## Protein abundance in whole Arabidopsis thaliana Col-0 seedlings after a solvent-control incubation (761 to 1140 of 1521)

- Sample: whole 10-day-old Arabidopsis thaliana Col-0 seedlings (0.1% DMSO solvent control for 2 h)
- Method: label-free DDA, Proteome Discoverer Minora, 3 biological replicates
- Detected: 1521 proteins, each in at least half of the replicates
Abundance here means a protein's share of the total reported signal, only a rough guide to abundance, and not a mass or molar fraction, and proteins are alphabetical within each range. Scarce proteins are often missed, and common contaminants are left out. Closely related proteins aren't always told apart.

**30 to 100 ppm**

| gene | protein id | protein |
| --- | --- | --- |
| ACBP6 | P57752 | Acyl-CoA-binding domain-containing protein 6 |
| ACO2 | Q94A28 | Aconitate hydratase 2, mitochondrial |
| ACO4 | Q06588 | 1-aminocyclopropane-1-carboxylate oxidase 4 |
| ACT3 | AT2G37620.1 |  |
| ADF1 | Q39250 | Actin-depolymerizing factor 1 |
| ALDH5F1 | Q9SAK4 | Succinate-semialdehyde dehydrogenase, mitochondrial |
| ALEU | Q8H166 | Thiol protease aleurain |
| AMY3 | Q94A41 | Alpha-amylase 3, chloroplastic |
| APXS | Q42592 | L-ascorbate peroxidase S, chloroplastic/mitochondrial |
| ARP1 | P17094 | Large ribosomal subunit protein uL3z |
| ASP2 | P46645 | Aspartate aminotransferase, cytoplasmic isozyme 1 |
| AT1G03220 | AT1G03220.1 |  |
| At1g04420 | AT1G04420 | Aldo/keto reducatase family protein |
| At1g08880 | O04848 | Probable histone H2AXa |
| At1g09310 | AT1G09310 | T31J12.3 protein |
| At1g12230 | AT1G12230 | transaldolase |
| At1g21065 | AT1G21065 | Uncharacterized protein At1g21065 |
| At1g22410 | AT1G22410 | Phospho-2-dehydro-3-deoxyheptonate aldolase |
| At1g32220 | Q9FVR6 | Uncharacterized protein At1g32220, chloroplastic |
| At1g42960 | AT1G42960 | Inner membrane localized protein |
| At1g52670 | AT1G52670 | (thale cress) hypothetical protein |
| At1g54220 | Q5M729 | Dihydrolipoyllysine-residue acetyltransferase component 3 of pyruvate dehydrogenase complex, mitochondrial |
| AT1G56050 | AT1G56050.1 |  |
| At1g60710 | Q93ZN2 | Probable aldo-keto reductase 4 |
| At1g66430 | Q9C524 | Probable fructokinase-6, chloroplastic |
| At1g67350 | AT1G67350 | At1g67350 |
| At1g70820 | AT1G70820 | phosphoglucomutase (alpha-D-glucose-1,6-bisphosphate-dependent) |
| At1g73110 | AT1G73110 | Ribulose bisphosphate carboxylase/oxygenase activase, chloroplastic |
| AT2G04039 | AT2G04039.1 |  |
| At2g17340 | Q949P3 | Damage-control phosphatase At2g17340 |
| At2g18110 | Q9SI20 | Elongation factor 1-delta 2 |
| At2g20490 | Q93XX8 | H/ACA ribonucleoprotein complex subunit 3-like protein |
| At2g21620 | AT2G21620 | (thale cress) hypothetical protein |
| At2g22230 | AT2G22230 | 3-hydroxyacyl-[acyl-carrier-protein] dehydratase |
| At2g25970 | AT2G25970 | K Homology domain-containing protein |
| AT2G30200 | AT2G30200.1 |  |
| At2g33220 | O49313 | NADH dehydrogenase [ubiquinone] 1 alpha subcomplex subunit 13-B |
| At2g33410 | AT2G33410 | RRM domain-containing protein |
| At2g35040 | AT2G35040 | MGS-like domain-containing protein |
| At2g35410 | AT2G35410 | Putative chloroplast RNA binding protein |
| At2g44640 | AT2G44640 | Expressed protein |
| At3g03070 | Q9M9M6 | NADH dehydrogenase [ubiquinone] iron-sulfur protein 6, mitochondrial |
| At3g15020 | Q9LKA3 | Malate dehydrogenase 2, mitochondrial |
| At3g17020 | AT3G17020 | AT3g17020/K14A17_14 |
| At4g10480 | Q9SZY1 | Nascent polypeptide-associated complex subunit alpha-like protein 4 |
| At4g12600 | AT4G12600 | Ribosomal protein L7Ae/L30e/S12e/Gadd45 family protein |
| At4g27585 | AT4G27585 | Band 7 domain-containing protein |
| At4g27700 | Q94A65 | Rhodanese-like domain-containing protein 14, chloroplastic |
| At4g29590 | AT4G29590 | S-adenosyl-L-methionine-dependent methyltransferases superfamily protein |
| At4g37300 | AT4G37300 | (thale cress) hypothetical protein |
| At5g02240 | Q94EG6 | Uncharacterized protein At5g02240 |
| AT5G03880 | AT5G03880.1 |  |
| AT5G08060 | AT5G08060.1 |  |
| At5g08530 | Q9FNN5 | NADH dehydrogenase [ubiquinone] flavoprotein 1, mitochondrial |
| At5g10160 | AT5G10160 | 3-hydroxyacyl-[acyl-carrier-protein] dehydratase |
| At5g13850 | Q6ICZ8 | Nascent polypeptide-associated complex subunit alpha-like protein 3 |
| At5g16400 | Q9XFH9 | Thioredoxin F2, chloroplastic |
| At5g19140 | AT5G19140 | (thale cress) hypothetical protein |
| At5g19440 | AT5G19440 | NAD-dependent epimerase/dehydratase domain-containing protein |
| At5g35170 | Q8VYL1 | Adenylate kinase 5, chloroplastic |
| At5g43830 | AT5G43830 | DUF3700 domain-containing protein |
| At5g44320 | AT5G44320 | Eukaryotic translation initiation factor 3 subunit D |
| At5g47030 | Q96252 | ATP synthase subunit delta', mitochondrial |
| At5g47190 | Q8RXX5 | Large ribosomal subunit protein bL19cy |
| At5g47840 | Q9FIJ7 | Adenylate kinase 2, chloroplastic |
| At5g47890 | Q9FIJ2 | NADH dehydrogenase [ubiquinone] 1 alpha subcomplex subunit 2 |
| At5g53850 | Q9FN41 | Probable bifunctional methylthioribulose-1-phosphate dehydratase/enolase-phosphatase E1 |
| At5g64460 | Q9FGF0 | Phosphoglycerate mutase-like protein 1 |
| ATHX | Q8LD49 | Thioredoxin X, chloroplastic |
| BOLA4 | Q9LF68 | Protein BOLA4, chloroplastic/mitochondrial |
| CBBY | Q94K71 | CBBY-like protein |
| CBR1 | Q9ZNT1 | NADH--cytochrome b5 reductase 1 |
| CCT1 | P28769 | T-complex protein 1 subunit alpha |
| CCT4 | Q9LV21 | T-complex protein 1 subunit delta |
| CEQORH | Q9SV68 | Chloroplast envelope quinone oxidoreductase homolog |
| CITRX | Q9M7X9 | Thioredoxin-like protein CITRX, chloroplastic |
| CLPP2 | Q9FN42 | ATP-dependent Clp protease proteolytic subunit 2, mitochondrial |
| CML13 | Q94AZ4 | Probable calcium-binding protein CML13 |
| CNX1 | P29402 | Calnexin homolog 1 |
| CORI3 | Q9SUR6 | Cystine lyase CORI3 |
| CPN10-1 | Q9M1C2 | 10 kDa chaperonin 1, chloroplastic |
| CRR41 | Q9C685 | Protein CHLORORESPIRATORY REDUCTION 41, chloroplastic |
| CSY4 | P20115 | Citrate synthase 4, mitochondrial |
| CYN | O22683 | Cyanate hydratase |
| CYP19-3 | Q38867 | Peptidyl-prolyl cis-trans isomerase CYP19-3 |
| CYP20-1 | Q9SP02 | Peptidyl-prolyl cis-trans isomerase CYP20-1 |
| CYP37 | P82869 | Peptidyl-prolyl cis-trans isomerase CYP37, chloroplastic |
| CYS1 | Q945Q1 | Cysteine proteinase inhibitor 1 |
| DAPF | Q9LFG2 | Diaminopimelate epimerase, chloroplastic |
| DEGP2 | O82261 | Protease Do-like 2, chloroplastic |
| DHQS | Q8VYV7 | 3-dehydroquinate synthase, chloroplastic |
| DRP1A | P42697 | Phragmoplastin DRP1A |
| DTC | Q9C5M0 | Mitochondrial dicarboxylate/tricarboxylate transporter DTC |
| EIF(ISO)4G1 | Q93ZT6 | Eukaryotic translation initiation factor isoform 4G-1 |
| EIF2B | Q41969 | Eukaryotic translation initiation factor 2 subunit beta |
| EIF4A3 | Q94A52 | Eukaryotic initiation factor 4A-III homolog |
| EMB86 | Q9FFC7 | Alanine--tRNA ligase, chloroplastic/mitochondrial |
| ENH1 | AT5G17170.1 |  |
| FKBP13 | Q9SCY2 | Peptidyl-prolyl cis-trans isomerase FKBP13, chloroplastic |
| FKBP16-4 | Q9SR70 | Peptidyl-prolyl cis-trans isomerase FKBP16-4, chloroplastic |
| FKBP62 | Q38931 | Peptidyl-prolyl cis-trans isomerase FKBP62 |
| FOLD2 | Q9LHH7 | Bifunctional protein FolD 2 |
| GAD2 | Q42472 | Glutamate decarboxylase 2 |
| GAMMACAL1 | Q9FMV1 | Gamma carbonic anhydrase-like 1, mitochondrial |
| GATB | Q9FV81 | Glutamyl-tRNA(Gln) amidotransferase subunit B, chloroplastic/mitochondrial |
| GDI2 | O24653 | Guanosine nucleotide diphosphate dissociation inhibitor 2 |
| GEP | Q8VZF3 | Probable glutamyl endopeptidase, chloroplastic |
| GGR | Q39108 | Heterodimeric geranylgeranyl pyrophosphate synthase small subunit, chloroplastic |
| GHS1 | AT3G27160.1 |  |
| GLU2 | Q9T0P4 | Ferredoxin-dependent glutamate synthase 2, chloroplastic |
| GLYK | Q944I4 | D-glycerate 3-kinase, chloroplastic |
| GLYR2 | F4I907 | Glyoxylate/succinic semialdehyde reductase 2, chloroplastic |
| GRF9 | Q96299 | 14-3-3-like protein GF14 mu |
| GRXS14 | Q84Y95 | Monothiol glutaredoxin-S14, chloroplastic |
| GSDA | Q94BU8 | Guanosine deaminase |
| GSL-OH | Q9SKK4 | Probable 2-oxoacid dependent dioxygenase |
| GSTL3 | Q9LZ06 | Glutathione S-transferase L3 |
| GSTU17 | Q9FUS8 | Glutathione S-transferase U17 |
| HISN1A | Q9S762 | ATP phosphoribosyltransferase 1, chloroplastic |
| HSK | Q8L7R2 | Homoserine kinase |
| HSP70-15 | F4HQD4 | Heat shock 70 kDa protein 15 |
| IMDH2 | P93832 | 3-isopropylmalate dehydrogenase 2, chloroplastic |
| IMPL1 | Q94F00 | Phosphatase IMPL1, chloroplastic |
| IPMS1 | Q9LPR4 | 2-isopropylmalate synthase 1, chloroplastic |
| ISPF | Q9CAK8 | 2-C-methyl-D-erythritol 2,4-cyclodiphosphate synthase, chloroplastic |
| JAL22 | O80950 | Jacalin-related lectin 22 |
| KAB1 | O23016 | Probable voltage-gated potassium channel subunit beta |
| LSF2 | Q9SRK5 | Phosphoglucan phosphatase LSF2, chloroplastic |
| LTP2 | Q9S7I3 | Non-specific lipid-transfer protein 2 |
| ML3 | Q9FF98 | MD-2-related lipid-recognition protein 3 |
| MLP28 | Q9SSK9 | MLP-like protein 28 |
| MLP328 | Q9ZVF3 | MLP-like protein 328 |
| MORF9 | Q9LPZ1 | Multiple organellar RNA editing factor 9, chloroplastic |
| MP3 | Q9SK39 | Probable steroid-binding protein 3 |
| MSI4 | O22607 | WD-40 repeat-containing protein MSI4 |
| MTACP2 | O80800 | Acyl carrier protein 2, mitochondrial |
| MTHFR2 | O80585 | Methylenetetrahydrofolate reductase (NADH) 2 |
| NAD-ME2 | Q8L7K9 | NAD-dependent malic enzyme 2, mitochondrial |
| NAP1;1 | Q9SZI2 | Nucleosome assembly protein 1;1 |
| NAP1;2 | Q9ZUP3 | Nucleosome assembly protein 1;2 |
| NIFS1 | O49543 | Cysteine desulfurase, mitochondrial |
| NMT2 | Q944H0 | Phosphoethanolamine N-methyltransferase 2 |
| OVA6 | Q9FYR6 | Proline--tRNA ligase, chloroplastic/mitochondrial |
| PAA2 | O81147 | Proteasome subunit alpha type-6-B |
| PAB | Q94JY0 | Protein IN CHLOROPLAST ATPASE BIOGENESIS, chloroplastic |
| PAE2 | Q42134 | Proteasome subunit alpha type-5-B |
| PAE7 | Q940J8 | Pectin acetylesterase 7 |
| PAF1 | P34066 | Proteasome subunit alpha type-1-A |
| PAP12 | Q8LAP6 | Probable plastid-lipid-associated protein 12, chloroplastic |
| PAP4 | Q9LU85 | Probable plastid-lipid-associated protein 4, chloroplastic |
| PATL1 | Q56WK6 | Patellin-1 |
| PBC1 | Q9XI05 | Proteasome subunit beta type-3-A |
| PBD2 | O24633 | Proteasome subunit beta type-2-B |
| PBE1 | O23717 | Proteasome subunit beta type-5-A |
| PDF1B | Q9FUZ2 | Peptide deformylase 1B, chloroplastic/mitochondrial |
| PDIL1-2 | Q9SRG3 | Protein disulfide isomerase-like 1-2 |
| PDIL1-4 | Q9FF55 | Protein disulfide isomerase-like 1-4 |
| PER12 | Q96520 | Peroxidase 12 |
| PETE | P11490 | Plastocyanin minor isoform, chloroplastic |
| PGMP | Q9SCY0 | Phosphoglucomutase, chloroplastic |
| PHS1 | Q9LIB2 | Alpha-glucan phosphorylase 1 |
| PIFI | Q9LVZ5 | Protein POST-ILLUMINATION CHLOROPHYLL FLUORESCENCE INCREASE, chloroplastic |
| PKP1 | Q9LIK0 | Plastidial pyruvate kinase 1, chloroplastic |
| PMDH1 | O82399 | Malate dehydrogenase 1, peroxisomal |
| PNP1 | Q8GZQ3 | Polyribonucleotide nucleotidyltransferase 1, chloroplastic |
| PNSL1 | O80634 | Photosynthetic NDH subunit of lumenal location 1, chloroplastic |
| PPA1 | Q93V56 | Soluble inorganic pyrophosphatase 1 |
| PPC3-1.2 | Q9SIU8 | Probable protein phosphatase 2C 20 |
| PPD1 | O23403 | PsbP domain-containing protein 1, chloroplastic |
| PPD5 | P82715 | PsbP domain-containing protein 5, chloroplastic |
| PRF1 | Q42449 | Profilin-1 |
| PSAL | Q9SUI4 | Photosystem I reaction center subunit XI, chloroplastic |
| PYD1 | Q9LVI9 | Dihydropyrimidine dehydrogenase (NADP(+)), chloroplastic |
| PYRE-F | Q42586 | Uridine 5'-monophosphate synthase |
| RABA1H | Q1PEX3 | Ras-related protein RABA1h |
| RAD52-2 | Q9FIJ4 | DNA repair RAD52-like protein 2, chloroplastic |
| RBG5 | Q9C909 | Glycine-rich RNA-binding protein 5, mitochondrial |
| RBP45B | Q9SAB3 | Polyadenylate-binding protein RBP45B |
| RBP47A | F4I3B3 | Polyadenylate-binding protein RBP47A |
| RD21B | Q9FMH8 | Probable cysteine protease RD21B |
| RFNR2 | Q9S9P8 | Ferredoxin--NADP reductase, root isozyme 2, chloroplastic |
| RGGB | O23593 | RGG repeats nuclear RNA binding protein B |
| RGP1 | Q9SRT9 | UDP-arabinopyranose mutase 1 |
| RP1 | O49562 | Pyruvate, phosphate dikinase regulatory protein 1, chloroplastic |
| RPL10A | Q93VT9 | Large ribosomal subunit protein uL16z |
| RPL10AB | P59230 | Large ribosomal subunit protein uL1y |
| RPL13D | Q9FF90 | Large ribosomal subunit protein eL13x |
| RPL17 | Q9M385 | Large ribosomal subunit protein bL17c |
| RPL19A | Q9SRX2 | Large ribosomal subunit protein eL19x |
| RPL35 | Q8VZ55 | Large ribosomal subunit protein bL35c |
| RPL35AD | P51422 | Large ribosomal subunit protein eL33x |
| RPL35D | Q9LZ41 | Large ribosomal subunit protein uL29w |
| RPL39A | P51424 | Large ribosomal subunit protein eL39z/eL39x |
| RPL7C | P60039 | Large ribosomal subunit protein uL30x |
| RPL9D | Q9SZX9 | Large ribosomal subunit protein uL6x |
| RPS10B | Q9FFS8 | Small ribosomal subunit protein eS10y |
| RPS10C | Q9LTF2 | Small ribosomal subunit protein eS10x |
| rps11 | P56802 | Small ribosomal subunit protein uS11c |
| rps12-A | P62126 | Small ribosomal subunit protein uS12cz/uS12cy |
| RPS12C | Q9SKZ3 | Small ribosomal subunit protein eS12y |
| rps15 | P56805 | Small ribosomal subunit protein uS15c |
| RPS15AA | P42798 | Small ribosomal subunit protein uS8z/uS8w |
| RPS21C | Q3E902 | Small ribosomal subunit protein eS21y |
| rps3 | P56798 | Small ribosomal subunit protein uS3c |
| RPS3C | Q9FJA6 | Small ribosomal subunit protein uS3x |
| RPS6A | O48549 | Small ribosomal subunit protein eS6z |
| RPS7B | Q9M885 | Small ribosomal subunit protein eS7y |
| RZ1A | Q9LIN3 | Glycine-rich RNA-binding protein RZ1A |
| SBT1.7 | O65351 | Subtilisin-like protease SBT1.7 |
| SCP2 | Q9FMN0 | Sterol carrier protein 2 |
| SKL1 | Q9LW20 | Probable inactive shikimate kinase like 1, chloroplastic |
| SKP1A | Q39255 | SKP1-like protein 1A |
| SPDSYN1 | Q9ZUB3 | Spermidine synthase 1 |
| SPP2 | Q9SJ66 | Probable sucrose-phosphatase 2 |
| SPS2 | Q76FS5 | Solanesyl diphosphate synthase 2, chloroplastic |
| SS1 | Q9FNF2 | Starch synthase 1, chloroplastic/amyloplastic |
| SSU1 | Q9ZW85 | 3-isopropylmalate dehydratase small subunit 1 |
| SSU2 | Q9ZW84 | 3-isopropylmalate dehydratase small subunit 2 |
| STIC2 | O82230 | Nucleoid-associated protein At2g24020, chloroplastic |
| STR1 | O64530 | Thiosulfate/3-mercaptopyruvate sulfurtransferase 1, mitochondrial |
| STR16 | Q39129 | Thiosulfate sulfurtransferase 16, chloroplastic |
| SUFE1 | Q84W65 | SufE-like protein 1, chloroplastic/mitochondrial |
| SUR1 | Q9SIV0 | S-alkyl-thiohydroximate lyase SUR1 |
| TIC22 | Q9SZB2 | Protein TIC 22, chloroplastic |
| TIC40 | Q9FMD5 | Protein TIC 40, chloroplastic |
| TIF4A-2 | P41377 | Eukaryotic initiation factor 4A-2 |
| TL20.3 | Q8H1Q1 | Thylakoid lumenal protein TL20.3, chloroplastic |
| TSN1 | Q8VZG7 | Ribonuclease TUDOR 1 |
| TUBB5 | P29513 | Tubulin beta-5 chain |
| UBA1 | P93028 | Ubiquitin-activating enzyme E1 1 |
| UBC28 | Q94F47 | Ubiquitin-conjugating enzyme E2 28 |
| UCRQ-1 | Q9SG91 | Cytochrome b-c1 complex subunit 8-1, mitochondrial |
| UGD2 | Q9LIA8 | UDP-glucose 6-dehydrogenase 2 |
| UGT89C1 | Q9LNE6 | Flavonol 7-O-rhamnosyltransferase |
| UPP | Q9M336 | Uracil phosphoribosyltransferase, chloroplastic |
| UREG | O64700 | Urease accessory protein G |
| UXS4 | Q8S8T4 | UDP-glucuronic acid decarboxylase 4 |
| VHA-D | Q9XGM1 | V-type proton ATPase subunit D |
| WIN1 | Q9M8M7 | Acetylornithine aminotransferase, chloroplastic/mitochondrial |

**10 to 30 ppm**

| symbol | accession | protein |
| --- | --- | --- |
| ADF2 | Q39251 | Actin-depolymerizing factor 2 |
| AKR2B | Q29Q26 | Ankyrin repeat domain-containing protein 2B |
| AOC2 | Q9LS02 | Allene oxide cyclase 2, chloroplastic |
| At1g01800 | AT1G01800 | NAD(P)-binding Rossmann-fold superfamily protein |
| At1g07080 | AT1G07080 | At1g07080/F10K1_15 |
| At1g07750 | AT1G07750 | AT1G07750 protein |
| At1g16350 | Q9SA34 | Inosine-5'-monophosphate dehydrogenase 2 |
| AT1G20220 | AT1G20220.1 |  |
| At1g21440 | AT1G21440 | At1g21440 |
| At1g23130 | AT1G23130 | At1g23130/T26J12_10 |
| At1g26550 | AT1G26550 | Peptidyl-prolyl cis-trans isomerase |
| At1g29350 | AT1G29350 | RNA polymerase II degradation factor-like protein (DUF1296) |
| At1g33590 | AT1G33590 | Leucine-rich repeat (LRR) family protein |
| At1g43560 | Q8L7S9 | Thioredoxin Y2, chloroplastic |
| At1g52510 | AT1G52510 | (thale cress) hypothetical protein |
| At1g74260 | Q9M8D3 | Probable phosphoribosylformylglycinamidine synthase, chloroplastic/mitochondrial |
| At1g76010 | AT1G76010 | Uncharacterized protein At1g76010 |
| At1g78850 | Q9ZVA4 | EP1-like glycoprotein 3 |
| At1g80030 | AT1G80030 | AT1G80030 protein |
| At2g21250 | AT2G21250 | NAD(P)-linked oxidoreductase superfamily protein |
| At2g21385 | AT2G21385 | Uncharacterized protein |
| At2g25830 | O82314 | Probable transcriptional regulatory protein At2g25830 |
| At2g26340 | AT2G26340 | Expressed protein |
| At2g35605 | AT2G35605 | (thale cress) hypothetical protein |
| At2g40660 | AT2G40660 | Nucleic acid-binding, OB-fold-like protein |
| At2g43945 | AT2G43945 | Cysteine sulfinate desulfinase/cysteine desulfurase and related enzymes |
| At2g44920 | O22160 | Thylakoid lumenal 15 kDa protein 1, chloroplastic |
| At3g02770 | Q9M8R9 | Putative 4-hydroxy-4-methyl-2-oxoglutarate aldolase 1 |
| At3g03920 | Q8VZT0 | Putative H/ACA ribonucleoprotein complex subunit 1-like protein 1 |
| At3g15450 | AT3G15450 | Aluminum induced protein with YGL and LRDR motifs |
| AT3G15690 | AT3G15690.2 |  |
| At3g18410 | Q94C12 | NADH dehydrogenase [ubiquinone] 1 beta subcomplex subunit 10-B |
| At3g22850 | AT3G22850 | (thale cress) hypothetical protein |
| At3g23600 | AT3G23600 | Dienelactone hydrolase domain-containing protein |
| AT3G47800 | AT3G47800.1 |  |
| At3g62120 | Q9M1R2 | Proline--tRNA ligase, cytoplasmic |
| At3g63540 | P82658 | Thylakoid lumenal 19 kDa protein, chloroplastic |
| At4g10300 | AT4G10300 | (S)-ureidoglycine aminohydrolase cupin domain-containing protein |
| At4g15545 | Q93W28 | Uncharacterized protein At4g15545 |
| AT4G21445 | AT4G21445.1 |  |
| At5g01750 | Q9LZX1 | Protein LURP-one-related 15 |
| At5g10920 | Q9LEU8 | Argininosuccinate lyase, chloroplastic |
| At5g24165 | AT5G24165 | (thale cress) hypothetical protein |
| At5g42765 | AT5G42765 | Uncharacterized protein |
| At5g45170 | AT5G45170 | Haloacid dehalogenase-like hydrolase (HAD) superfamily protein |
| AT5G56350 | AT5G56350.1 |  |
| At5g61820 | AT5G61820 | Stress up-regulated Nod 19 protein |
| BGLU21 | Q9C525 | Beta-glucosidase 21 |
| BOU | Q93XM7 | Mitochondrial carnitine/acylcarnitine carrier-like protein |
| BPA1 | Q9LFD5 | Binding partner of ACD11 1 |
| CAO | O22265 | Signal recognition particle 43 kDa protein, chloroplastic |
| CHI3 | Q8VZW3 | Probable chalcone--flavanone isomerase 3 |
| CHLD | Q9SJE1 | Magnesium-chelatase subunit ChlD, chloroplastic |
| CHLH | Q9FNB0 | Magnesium-chelatase subunit ChlH, chloroplastic |
| CIB22 | Q945M1 | NADH dehydrogenase [ubiquinone] 1 beta subcomplex subunit 9 |
| COX5B-1 | Q9LW15 | Cytochrome c oxidase subunit 5b-1, mitochondrial |
| CRT2 | Q38858 | Calreticulin-2 |
| CYCLASE1 | Q93V74 | Cyclase-like protein 1 |
| CYTB5-E | Q42342 | Cytochrome b5 isoform E |
| DCD | F4HYF3 | Bifunctional D-cysteine desulfhydrase/1-aminocyclopropane-1-carboxylate deaminase, mitochondrial |
| DCP5 | Q9C658 | Protein decapping 5 |
| DEGP5 | Q9SEL7 | Protease Do-like 5, chloroplastic |
| DHAR2 | Q9FRL8 | Glutathione S-transferase DHAR2 |
| DHS1 | P29976 | Phospho-2-dehydro-3-deoxyheptonate aldolase 1, chloroplastic |
| DRP2B | Q9LQ55 | Dynamin-2B |
| ENODL2 | Q9T076 | Early nodulin-like protein 2 |
| FKBP15-1 | Q38935 | Peptidyl-prolyl cis-trans isomerase FKBP15-1 |
| FOLD4 | O65271 | Bifunctional protein FolD 4, chloroplastic |
| FQR1 | Q9LSQ5 | NAD(P)H dehydrogenase (quinone) FQR1 |
| FTRA2 | Q8LBP6 | Ferredoxin-thioredoxin reductase subunit A2, chloroplastic |
| FTRC | Q9SJ89 | Ferredoxin-thioredoxin reductase catalytic chain, chloroplastic |
| FTSH1 | Q39102 | ATP-dependent zinc metalloprotease FTSH 1, chloroplastic |
| FTSZ1 | Q42545 | Cell division protein FtsZ homolog 1, chloroplastic |
| GET3B | A1L4Y1 | ATPase GET3B |
| GGAT2 | Q9S7E9 | Glutamate--glyoxylate aminotransferase 2 |
| GGPPS1 | P34802 | Heterodimeric geranylgeranyl pyrophosphate synthase large subunit 1, chloroplastic |
| GLL22 | Q1H583 | GDSL esterase/lipase 22 |
| GLN1-3 | Q9LVI8 | Glutamine synthetase cytosolic isozyme 1-3 |
| GLUTRBP | Q9LU39 | Glutamyl-tRNA reductase-binding protein, chloroplastic |
| GPX2 | O04922 | Probable glutathione peroxidase 2 |
| GRF7 | Q96300 | 14-3-3-like protein GF14 nu |
| GRXC2 | Q9FNE2 | Glutaredoxin-C2 |
| GSTL2 | Q9M2W2 | Glutathione S-transferase L2, chloroplastic |
| HISN4 | Q9SZ30 | Imidazole glycerol phosphate synthase hisHF, chloroplastic |
| HO1 | O48782 | Heme oxygenase 1, chloroplastic |
| HOZ | Q8LDU1 | Non-canonical heme oxygenase HOZ, chloroplastic |
| HPR2 | Q9CA90 | Glyoxylate/hydroxypyruvate reductase A HPR2 |
| HTR2 | P59226 | Histone H3.1 |
| IMPA1 | Q96321 | Importin subunit alpha-1 |
| IPP2 | Q42553 | Isopentenyl-diphosphate Delta-isomerase II, chloroplastic |
| LOG8 | Q84MC2 | Cytokinin riboside 5'-monophosphate phosphoribohydrolase LOG8 |
| LPA3 | Q8H0W0 | Protein LPA3 |
| MBF1A | Q9SJI8 | Multiprotein-bridging factor 1a |
| MSRB1 | Q9C8M2 | Peptide methionine sulfoxide reductase B1, chloroplastic |
| NAD-ME1 | Q9SIU0 | NAD-dependent malic enzyme 1, mitochondrial |
| ndhO | Q9S829 | NAD(P)H-quinone oxidoreductase subunit O, chloroplastic |
| ndhS | Q9T0A4 | NAD(P)H-quinone oxidoreductase subunit S, chloroplastic |
| NLP3 | Q8RUF8 | Omega-amidase, chloroplastic |
| NTF2 | Q9FME2 | Nuclear transport factor 2 |
| OASC | Q43725 | Cysteine synthase, mitochondrial |
| OEP163 | O48528 | Outer envelope pore protein 16-3, chloroplastic/mitochondrial |
| OEP24B | Q8H0Y1 | Outer envelope pore protein 24B, chloroplastic |
| OEP37 | O80565 | Outer envelope pore protein 37, chloroplastic |
| OHP2 | Q9FEC1 | Light-harvesting complex-like protein OHP2, chloroplastic |
| PBA1 | Q8LD27 | Proteasome subunit beta type-6 |
| PGI1 | Q8H103 | Glucose-6-phosphate isomerase 1, chloroplastic |
| PGRL1A | Q8H112 | PGR5-like protein 1A, chloroplastic |
| PIN1 | Q9SL42 | Peptidyl-prolyl cis-trans isomerase Pin1 |
| PMM | O80840 | Phosphomannomutase |
| PNSL2 | Q9XI73 | Photosynthetic NDH subunit of lumenal location 2, chloroplastic |
| PPD6 | Q9LXX5 | PsbP domain-containing protein 6, chloroplastic |
| PRIN2 | Q9XIK0 | Protein PLASTID REDOX INSENSITIVE 2, chloroplastic |
| PUR5 | Q05728 | Phosphoribosylformylglycinamidine cyclo-ligase, chloroplastic |
| PYR4 | O04904 | Dihydroorotase, mitochondrial |
| PYRD | Q8GWP5 | Riboflavin biosynthesis protein PYRD, chloroplastic |
| RAD23D | Q84L30 | Ubiquitin receptor RAD23d |
| RBP45C | Q93W34 | Polyadenylate-binding protein RBP45C |
| RH38 | Q93ZG7 | DEAD-box ATP-dependent RNA helicase 38 |
| RPL30B | Q8VZ19 | Large ribosomal subunit protein eL30y |
| rpl32 | P61847 | Large ribosomal subunit protein bL32c |
| RPL5B | P49227 | Large ribosomal subunit protein uL18y |
| rps7-A | P61841 | Small ribosomal subunit protein uS7cz/uS7cy |
| S-ACP-DES5 | Q9M879 | Stearoyl-[acyl-carrier-protein] 9-desaturase 5, chloroplastic |
| SDR1 | Q9M2E2 | (+)-neomenthol dehydrogenase |
| SEC13B | O64740 | Protein transport protein SEC13 homolog B |
| SG1 | Q9LS48 | protein SLOW GREEN 1, chloroplastic |
| SGT1B | Q9SUT5 | Protein SGT1 homolog B |
| SKL2 | O82290 | Probable inactive shikimate kinase like 2, chloroplastic |
| SMD3B | Q9LM92 | Small nuclear ribonucleoprotein SmD3b |
| SMT1 | Q9LM02 | Cycloartenol-C-24-methyltransferase |
| SOQ1 | Q8VZ10 | Protein SUPPRESSOR OF QUENCHING 1, chloroplastic |
| SOX | Q9S850 | Sulfite oxidase |
| TIF3H1 | Q9C5Z2 | Eukaryotic translation initiation factor 3 subunit H |
| TIM13 | Q9XH48 | Mitochondrial import inner membrane translocase subunit TIM13 |
| TSA1 | Q42529 | Tryptophan synthase alpha chain, chloroplastic |
| TUBB7 | P29515 | Tubulin beta-7 chain |
| UBP6 | Q949Y0 | Ubiquitin carboxyl-terminal hydrolase 6 |
| UEV1C | Q9SJ44 | Ubiquitin-conjugating enzyme E2 variant 1C |
| VDE1 | Q39249 | Violaxanthin de-epoxidase, chloroplastic |
| VHA-B2 | Q9SZN1 | V-type proton ATPase subunit B2 |
| XYLA | Q9FKK7 | Xylose isomerase |